== Caenorhabditis elegans CELE_W01A11.1, Epoxide hydrolase ==

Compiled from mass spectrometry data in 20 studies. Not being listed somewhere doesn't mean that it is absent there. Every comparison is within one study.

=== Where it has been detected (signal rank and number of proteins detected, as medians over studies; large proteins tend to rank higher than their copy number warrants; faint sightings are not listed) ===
- dauer larva; #650 of 3100 (1 study)
- whole animal; #1200 of 5500 (2 studies, 950 to 1400)
- larva; #1000 of 3300 (1 study)
- L4 larva; #840 of 1700 (1 study)
- whole body; #1600 of 5100 (4 studies, 1200 to 1900)
- adult worm; #1000 of 1900 (1 study)
- young adult; #1800 of 5200 (2 studies, 860 to 2700)
- gonad; #1300 of 2500 (1 study)
- whole organism; #1700 of 4100 (6 studies, 780 to 2300)
- intestine; #1400 of 2100 (1 study)

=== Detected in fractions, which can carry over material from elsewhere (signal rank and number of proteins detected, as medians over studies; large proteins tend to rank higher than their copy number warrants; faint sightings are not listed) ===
- whole animal, polysomes; #450 of 2900 (1 study)
- whole animal, insoluble fraction; #800 of 3900 (1 study)

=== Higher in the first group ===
- single whole adult Caenorhabditis elegans worms | adult day 10 vs adult day 1 | 2.9x (n=10)
- single whole adult Caenorhabditis elegans worms | adult day 5 vs adult day 1 | 3.2x (n=11)
- insoluble fraction of lysate from non-synchronized hsp-17 deletion Caenorhabditis elegans heated at 37 °C | added Sip1 vs no added chaperone | 2.7x (n=4)
- whole adult Caenorhabditis elegans worms fed E. coli HT115 | adult day 12 vs adult day 2, both control RNAi | 2.6x (n=5)

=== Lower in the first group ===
- whole daf-2(e1370) mutant Caenorhabditis elegans larvae | L3 larvae (exiting dauer) vs dauer larvae | 2.5x (n=3)
- whole Caenorhabditis elegans worms | ufd-3 mutant vs wild type | 1.8x (n=3)
- soluble fraction of lysate from non-synchronized hsp-17 deletion Caenorhabditis elegans heated at 37 °C | added Sip1 vs no added chaperone | 1.7x (n=4)
- whole adult Caenorhabditis elegans worms fed E. coli HT115 | tif-1A RNAi vs control RNAi at adult day 12 | 1.6x (n=5)
- young adult Caenorhabditis elegans worms | vhl-1(ok161) mutant vs wild type | 1.8x (n=3)

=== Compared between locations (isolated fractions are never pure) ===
- Caenorhabditis elegans | gonad vs intestine, tissue pooled from five worms | 2.9x lower (n=4)
- Caenorhabditis elegans | gonad vs intestine | 2.6x lower (n=3)